Title: RTG1 – Retrograde regulation protein 1 in Saccharomyces cerevisiae

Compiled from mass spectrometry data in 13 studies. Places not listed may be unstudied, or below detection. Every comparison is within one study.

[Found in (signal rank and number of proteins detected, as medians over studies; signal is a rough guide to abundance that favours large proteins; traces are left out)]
colonies; no. 1600 of 2500 (1 study)
cultured cells; no. 2200 of 4200 (6 studies, 1500 to 3600)

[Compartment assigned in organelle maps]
cytosol (UniProt gives nucleus); yeast cells

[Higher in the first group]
mitochondria isolated from Saccharomyces cerevisiae YPH499 cells; 37 °C vs 23 °C in wild type: 1.6x (n=4)

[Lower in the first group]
chromatin fraction of alpha-factor G1-arrested Saccharomyces cerevisiae cells; Zeocin vs untreated, in wild-type cells: 1.8x (n=3)
Saccharomyces cerevisiae W303-derived yeast cells; atg13 pho81 double deletion vs wild type, both under nitrogen starvation: 1.5x (n=3)

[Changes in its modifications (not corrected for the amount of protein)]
S52 phosphorylation (P32607): Saccharomyces cerevisiae cells grown in SD medium; 8 days of starvation vs exponential growth, both untreated: 4.7x higher (n=3)
S52 phosphorylation (P32607): Saccharomyces cerevisiae wild-type cells grown in synthetic dextrose complete medium; nitrogen starvation vs exponential growth, wild type: 2x higher (n=6)
S59 phosphorylation (P32607): Saccharomyces cerevisiae wild-type cells grown in synthetic dextrose complete medium; nitrogen starvation vs exponential growth, wild type: 1.6x lower (n=6)
T60 phosphorylation (P32607): Saccharomyces cerevisiae wild-type cells grown in synthetic dextrose complete medium; nitrogen starvation vs exponential growth, wild type: 2x lower (n=6)